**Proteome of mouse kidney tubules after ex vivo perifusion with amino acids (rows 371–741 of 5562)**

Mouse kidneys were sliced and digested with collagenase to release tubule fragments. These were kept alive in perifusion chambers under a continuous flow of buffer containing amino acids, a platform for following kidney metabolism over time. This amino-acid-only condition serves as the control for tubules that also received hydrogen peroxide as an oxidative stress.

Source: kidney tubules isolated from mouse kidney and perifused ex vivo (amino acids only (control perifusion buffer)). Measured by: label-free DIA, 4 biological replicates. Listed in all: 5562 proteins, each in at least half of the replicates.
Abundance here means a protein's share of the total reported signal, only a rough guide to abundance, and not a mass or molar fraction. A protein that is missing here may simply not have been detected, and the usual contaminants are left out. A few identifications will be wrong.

Rpl8 [P62918]: 0.054%; Cubn [Q9JLB4]: 0.054%; Hykk [Q5U5V2]: 0.054%; Slc25a1 [Q8JZU2]: 0.053%; L2hgdh [Q91YP0]: 0.053%; Heatr1 [G3X9B1]: 0.052%; Vcp [Q01853]: 0.052%; Ncl [P09405]: 0.052%.
Eci1 [P42125]: 0.051%; Lmna [P48678]: 0.051%; Ndufa8 [Q9DCJ5]: 0.051%; Gls [D3Z7P3]: 0.051%; Akr1b1 [P45376]: 0.051%; Slc22a8 [O88909]: 0.051%; Ppa2 [Q91VM9]: 0.051%; Atp6v1c1 [Q9Z1G3]: 0.051%.
Rps3a [P97351]: 0.051%; Ndufs5 [Q99LY9]: 0.051%; Sri [Q6P069]: 0.05%; Rpl15 [Q9CZM2]: 0.05%; Folh1 [O35409]: 0.05%; Dab2 [P98078]: 0.05%; Hnrnpu [Q8VEK3]: 0.049%; Timm9 [Q9WV98]: 0.049%.
Pcbd1 [P61458]: 0.049%; Tubb4b [P68372]: 0.049%; Ndufa6 [Q9CQZ5]: 0.049%; Cpt2 [P52825]: 0.049%; Grpel1 [Q99LP6]: 0.048%; Tgm2 [P21981]: 0.048%; Suox [Q8R086]: 0.048%; Myh9 [Q8VDD5]: 0.048%.
Ndrg1 [Q62433]: 0.048%; Aldh7a1 [Q9DBF1]: 0.048%; Atp6v1g1 [Q9CR51]: 0.048%; Xylb [Q3TNA1]: 0.047%; Pebp1 [P70296]: 0.047%; Ahcy [P50247]: 0.047%; Gcdh [Q60759]: 0.047%; Ywhaq [P68254]: 0.047%.
Rab7a [P51150]: 0.046%; Ran [P62827]: 0.046%; Dcxr [Q91X52]: 0.046%; Aadat [Q9WVM8]: 0.046%; Ces2b [Q6PDB7]: 0.046%; Mtch2 [Q791V5]: 0.045%; Timm8b [P62077]: 0.045%; Pter [Q60866]: 0.045%.
Ech1 [O35459]: 0.045%; Lap3 [Q9CPY7]: 0.045%; Actn4 [P57780]: 0.044%; Ndufa3 [Q9CQ91]: 0.044%; H2az1/H2az2 [P0C0S6]: 0.044%; Nucb1 [Q02819]: 0.044%; Lypla1 [P97823]: 0.044%; Rpl35a [O55142]: 0.044%.
Gsn [P13020]: 0.044%; Trap1 [Q9CQN1]: 0.044%; Ctsz [Q9WUU7]: 0.044%; Lrpap1 [P55302]: 0.043%; Myl12b [Q3THE2]: 0.043%; Sec61b [Q9CQS8]: 0.043%; Sec63 [Q8VHE0]: 0.043%; Clybl [Q8R4N0]: 0.042%.
Eci3 [Q78JN3]: 0.042%; Oat [P29758]: 0.042%; Rpsa [P14206]: 0.042%; Opa1 [P58281]: 0.042%; Lamp1 [P11438]: 0.042%; Cryz [P47199]: 0.042%; Rab5c [P35278]: 0.041%; Rab14 [Q91V41]: 0.041%.
Clic4 [Q9QYB1]: 0.041%; Gpx5 [P21765]: 0.041%; Flnb [Q80X90]: 0.041%; Rps15a [P62245]: 0.041%; Inmt [P40936]: 0.041%; Rps3 [P62908]: 0.041%; Fmo1 [P50285]: 0.04%; Crot [Q9DC50]: 0.04%.
Rpl4 [Q9D8E6]: 0.04%; Lamc1 [P02468]: 0.04%; Rac1 [P63001]: 0.04%; Clta [O08585]: 0.04%; Rpl18 [P35980]: 0.04%; Ptms [Q9D0J8]: 0.04%; Myo15b [I7HPW8]: 0.04%; Clic5 [Q8BXK9]: 0.04%.
Rpl28 [P41105]: 0.04%; Slc25a12 [Q8BH59]: 0.04%; Rpl11 [Q9CXW4]: 0.039%; Apoo [Q9DCZ4]: 0.039%; Tomm70 [Q9CZW5]: 0.039%; Abhd11 [Q8K4F5]: 0.039%; Ganab [Q8BHN3]: 0.039%; Tln1 [P26039]: 0.039%.
Hint1 [P70349]: 0.039%; Fahd1 [Q8R0F8]: 0.038%; Ncln [Q8VCM8]: 0.038%; Pdk2 [Q9JK42]: 0.038%; Gstm1 [P10649]: 0.038%; Lmnb1 [P14733]: 0.038%; Hibch [Q8QZS1]: 0.038%; Alpl [P09242]: 0.038%.
Hk1 [P17710]: 0.038%; Picalm [Q7M6Y3]: 0.038%; Pcbp2 [Q61990]: 0.038%; Hnrnpa3 [Q8BG05]: 0.038%; Hsd17b11 [Q9EQ06]: 0.038%; Prdx6 [O08709]: 0.037%; Arl8b [Q9CQW2]: 0.037%; Enpep [P16406]: 0.037%.
Xpnpep1 [Q6P1B1]: 0.037%; Ehd1 [Q9WVK4]: 0.037%; Arf4 [P61750]: 0.037%; Calm1/Calm2/Calm3 [P0DP26]: 0.037%; Npm1 [Q61937]: 0.037%; Vcl [Q64727]: 0.037%; Lamb1 [P02469]: 0.036%; Rpl13a [P19253]: 0.036%.
Samm50 [Q8BGH2]: 0.036%; Hgd [O09173]: 0.036%; Rps13 [P62301]: 0.036%; Acsm1 [Q91VA0]: 0.036%; Fmnl2 [A2APV2]: 0.036%; Cdhr5 [Q8VHF2]: 0.036%; Ndufs2 [Q91WD5]: 0.035%; Slc13a3 [Q91Y63]: 0.035%.
Cdc42bpa [Q3UU96]: 0.035%; Cyp2j5 [O54749]: 0.035%; H1-1 [P43275]: 0.035%; Ank3 [G5E8K5]: 0.035%; Hyou1 [Q9JKR6]: 0.035%; Dpp4 [P28843]: 0.035%; St13 [Q99L47]: 0.035%; Cs [Q9CZU6]: 0.034%.
Lamb2 [Q61292]: 0.034%; Exoc7 [O35250]: 0.034%; Ap2a2 [P17427]: 0.034%; Ctsd [P18242]: 0.034%; Capzb [P47757]: 0.034%; Rps11 [P62281]: 0.033%; Atp6v0d1 [P51863]: 0.033%; Atp5mj [P56379]: 0.033%.
Myl6 [Q60605]: 0.033%; Tns1 [E9Q0S6]: 0.033%; Acot2 [Q9QYR9]: 0.033%; Snd1 [Q78PY7]: 0.033%; Ap2m1 [P84091]: 0.032%; Rab5a [Q9CQD1]: 0.032%; Tpm3-rs7 [D3Z2H9]: 0.032%; Rps19 [Q9CZX8]: 0.032%.
Gss [P51855]: 0.032%; Acaa1a [Q921H8]: 0.032%; Atad3a [Q925I1]: 0.032%; Hsdl2 [Q2TPA8]: 0.031%; Pgam2 [O70250]: 0.031%; Macroh2a1 [Q9QZQ8]: 0.031%; Abhd16a [Q9Z1Q2]: 0.031%; Actr2 [P61161]: 0.031%.
Uba1 [Q02053]: 0.031%; Dhrs1 [Q99L04]: 0.031%; Aldh3a2 [P47740]: 0.031%; Slc25a20 [Q9Z2Z6]: 0.031%; Pdhx [Q8BKZ9]: 0.031%; Atox1 [O08997]: 0.031%; Gipc2 [Q9Z2H7]: 0.031%; Tinag [Q9WUR0]: 0.031%.
Gstk1 [Q9DCM2]: 0.031%; Prkcsh [O08795]: 0.031%; Rpl22 [P67984]: 0.031%; Cisd3 [B1AR13]: 0.031%; Rab10 [P61027]: 0.031%; Dync1h1 [Q9JHU4]: 0.031%; Pdcd11 [Q6NS46]: 0.031%; Rpl19 [P84099]: 0.03%.
Timm44 [O35857]: 0.03%; Ethe1 [Q9DCM0]: 0.03%; Lamp2 [P17047]: 0.03%; Gpi [P06745]: 0.03%; Gstp1 [P19157]: 0.03%; Bcat2 [O35855]: 0.03%; Hnrnpm [Q9D0E1]: 0.03%; Hagh [Q99KB8]: 0.03%.
Rps8 [P62242]: 0.03%; Uqcrh [P99028]: 0.03%; Anxa7 [Q07076]: 0.03%; Anxa2 [P07356]: 0.03%; Aldh8a1 [Q8BH00]: 0.029%; Mtx2 [O88441]: 0.029%; H1-5 [P43276]: 0.029%; Lactb [Q9EP89]: 0.029%.
Pura [P42669]: 0.029%; Lama5 [Q61001]: 0.029%; Rpl31 [P62900]: 0.029%; Comt [O88587]: 0.029%; Acsm5 [Q8BGA8]: 0.029%; Nceh1 [Q8BLF1]: 0.029%; Pdia6 [Q922R8]: 0.029%; Sugct [Q7TNE1]: 0.029%.
Mlec [Q6ZQI3]: 0.029%; Eif4a1 [P60843]: 0.029%; Slc22a2 [O70577]: 0.029%; Nat8f7/Nat8f3 [E0CYR6]: 0.029%; Tpp1 [O89023]: 0.029%; Auh [Q9JLZ3]: 0.029%; Mpv17l [Q99MS3]: 0.028%; Rpl21 [O09167]: 0.028%.
Nfs1 [Q9Z1J3]: 0.028%; Fahd2a [Q3TC72]: 0.028%; Slc34a1 [Q60825]: 0.028%; Dnaja3 [Q99M87]: 0.028%; Ca14 [Q9WVT6]: 0.028%; Iars2 [Q8BIJ6]: 0.028%; Got1 [P05201]: 0.028%; Adh5 [P28474]: 0.028%.
Nme3 [Q9WV85]: 0.028%; Hsd11b2 [P51661]: 0.028%; Pgm1 [Q9D0F9]: 0.028%; Erlin2 [Q8BFZ9]: 0.027%; Lman2 [Q9DBH5]: 0.027%; Ddx1 [Q91VR5]: 0.027%; Ddx17 [Q501J6]: 0.027%; Pgrmc1 [O55022]: 0.027%.
Cth [Q8VCN5]: 0.027%; Ptbp3 [Q8BHD7]: 0.027%; Chpt1 [Q8C025]: 0.027%; Cct5 [P80316]: 0.027%; Acss1 [Q99NB1]: 0.026%; Dhfr [P00375]: 0.026%; Rpl10 [Q6ZWV3]: 0.026%; Pepd [Q11136]: 0.026%.
Ckmt1 [P30275]: 0.026%; Arpc1a [Q9R0Q6]: 0.026%; Mpp1 [P70290]: 0.026%; Coq7 [P97478]: 0.026%; Slc22a6 [Q8VC69]: 0.026%; Blvra [Q9CY64]: 0.026%; Mep1a [P28825]: 0.026%; Gabarapl2 [P60521]: 0.026%.
Pigg [D3Z3Y1]: 0.026%; Susd2 [Q9DBX3]: 0.026%; Acnat2 [Q8BGG9]: 0.026%; Tecr [Q9CY27]: 0.025%; Rtn3 [Q9ES97]: 0.025%; Fam151a [Q8QZW3]: 0.025%; Cct3 [P80318]: 0.025%; Gnpda1 [O88958]: 0.025%.
Kmo [Q91WN4]: 0.025%; Acsf3 [Q3URE1]: 0.025%; Ssbp1 [Q9CYR0]: 0.025%; Ptgr3 [Q8BGC4]: 0.025%; Afg3l2 [Q8JZQ2]: 0.025%; Abhd14b [Q8VCR7]: 0.025%; Acy1 [Q99JW2]: 0.025%; Psma2 [P49722]: 0.025%.
Sco1 [Q5SUC9]: 0.025%; Hdgf [P51859]: 0.025%; Hdlbp [Q8VDJ3]: 0.025%; Cmbl [Q8R1G2]: 0.025%; Mrpl12 [Q9DB15]: 0.025%; Anxa5 [P48036]: 0.025%; Bpnt1 [Q9Z0S1]: 0.025%; Nme1 [P15532]: 0.024%.
Cbr1 [P48758]: 0.024%; S100g [P97816]: 0.024%; Wdr1 [O88342]: 0.024%; Rps16 [P14131]: 0.024%; Flnc [Q8VHX6]: 0.024%; Acot9 [Q9R0X4]: 0.024%; Slc22a28 [B2RT89]: 0.024%; Slc37a4 [Q9D1F9]: 0.024%.
Mmut [P16332]: 0.023%; Srsf1 [Q6PDM2]: 0.023%; Arsb [P50429]: 0.023%; Rpl9 [P51410]: 0.023%; Gfm1 [Q8K0D5]: 0.023%; Ppif [Q99KR7]: 0.023%; Ddah1 [Q9CWS0]: 0.023%; Cyp2e1 [Q05421]: 0.023%.
Rplp0 [P14869]: 0.023%; Glo1 [Q9CPU0]: 0.023%; Tfam [P40630]: 0.023%; Mpst [Q99J99]: 0.023%; Ddx39b [Q9Z1N5]: 0.023%; Rpl29 [P47915]: 0.023%; Add1 [Q9QYC0]: 0.023%; Arpc3 [Q9JM76]: 0.023%.
Tmem126a [Q9D8Y1]: 0.023%; Nipsnap2 [O55126]: 0.023%; Csrp2 [P97314]: 0.023%; Sdr39u1 [Q5M8N4]: 0.022%; Sacm1l [Q9EP69]: 0.022%; Snx6 [Q6P8X1]: 0.022%; Mrps5 [Q99N87]: 0.022%; Ca12 [Q8CI85]: 0.022%.
Phyh [O35386]: 0.022%; Arpc2 [Q9CVB6]: 0.022%; Btf3l4 [Q9CQH7]: 0.022%; Tmem11 [Q8BK08]: 0.022%; Epb41 [P48193]: 0.022%; Actr3 [Q99JY9]: 0.022%; Fundc2 [Q9D6K8]: 0.022%; Iah1 [Q9DB29]: 0.022%.
Bcap31 [Q61335]: 0.022%; Cryzl2 [Q3UNZ8]: 0.022%; Snx3 [O70492]: 0.021%; Bdh1 [Q80XN0]: 0.021%; Rps20 [P60867]: 0.021%; Ddost [O54734]: 0.021%; Sfpq [Q8VIJ6]: 0.021%; Miox [Q9QXN5]: 0.021%.
Cyp27a1 [Q9DBG1]: 0.021%; Slc5a12 [Q49B93]: 0.021%; Matr3 [Q8K310]: 0.021%; Nat8f1 [Q9JIZ0]: 0.021%; Rpl14 [Q9CR57]: 0.021%; Rps23 [P62267]: 0.021%; Rpl23a [P62751]: 0.021%; Ube2n [P61089]: 0.021%.
Tmem30a [Q8VEK0]: 0.021%; Tbca [P48428]: 0.021%; Rasip1 [Q3U0S6]: 0.02%; Col6a3 [A0A087WS16]: 0.02%; Nsf [P46460]: 0.02%; Tardbp [Q921F2]: 0.02%; Pls3 [Q99K51]: 0.02%; Rpl36 [P47964]: 0.02%.
Khk [P97328]: 0.02%; Lyz2 [P08905]: 0.02%; Pdia4 [P08003]: 0.02%; Sar1b [Q9CQC9]: 0.02%; Gng12 [Q9DAS9]: 0.02%; Gclm [O09172]: 0.02%; Hnrnpab [Q99020]: 0.02%; Tubb2a [Q7TMM9]: 0.02%.
Sephs2 [P97364]: 0.02%; Fam234a [Q8C0Z1]: 0.02%; Cmpk1 [Q9DBP5]: 0.02%; Ddb1 [Q3U1J4]: 0.02%; Psmb5 [O55234]: 0.02%; Fkbp3 [Q62446]: 0.02%; Cd36 [Q08857]: 0.019%; Gnai2 [P08752]: 0.019%.
Nqo1 [Q64669]: 0.019%; Kpna6 [O35345]: 0.019%; Paics [Q9DCL9]: 0.019%; Actr1b [Q8R5C5]: 0.019%; Slc3a1 [Q91WV7]: 0.019%; Glmp [Q9JHJ3]: 0.019%; Mpc2 [Q9D023]: 0.019%; Ndufaf1 [Q9CWX2]: 0.019%.
Rpn2 [Q9DBG6]: 0.019%; Psmb1 [O09061]: 0.019%; Itgb1 [P09055]: 0.019%; Mlycd [Q99J39]: 0.019%; Arhgdia [Q99PT1]: 0.019%; Acat2 [Q8CAY6]: 0.019%; Col6a2 [Q02788]: 0.019%; Lyrm4 [Q8K215]: 0.019%.
Dync1i2 [O88487]: 0.019%; Ces2c [Q91WG0]: 0.019%; Srsf7 [Q8BL97]: 0.019%; Cda [P56389]: 0.019%; Thnsl2 [Q80W22]: 0.019%; Micos13 [Q8R404]: 0.019%; Gas2 [P11862]: 0.019%; Psma4 [Q9R1P0]: 0.019%.
Sfxn2 [Q925N2]: 0.019%; Aadac [Q99PG0]: 0.019%; Bckdha [P50136]: 0.019%.